## accB (Biotin carboxyl carrier protein of acetyl-CoA carboxylase), Staphylococcus aureus

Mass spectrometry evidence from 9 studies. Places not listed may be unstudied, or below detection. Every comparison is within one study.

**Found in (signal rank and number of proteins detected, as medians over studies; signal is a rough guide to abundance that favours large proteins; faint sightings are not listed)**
* cultured cells — rank 500 of 1400 (8 studies, middle half 440 to 600)

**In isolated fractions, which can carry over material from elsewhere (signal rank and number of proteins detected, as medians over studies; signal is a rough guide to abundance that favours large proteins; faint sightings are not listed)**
* cultured cells, culture medium — rank 400 of 1400 (1 study)

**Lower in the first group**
* S. aureus Newman cultured in TSB; crizotinib (0.5x MIC, 1 h) vs untreated: 1.6x (n=3)
* S. aureus Newman cultured in TSB; crizotinib (0.5x MIC, 2 h) vs untreated: 1.5x (n=3)
* secreted proteins from Staphylococcus aureus USA300 LAC cultures grown in TSB; 6 h vs 3 h of growth: 3.6x (n=4)
* Staphylococcus aureus JE2 (MRSA) cultures grown on agar; growth on bovine serum vs growth on BHI: 3.7x (n=5)
* Staphylococcus aureus JE2 (MRSA) cultures grown on agar; growth in milk vs growth on BHI: 6.2x (n=5)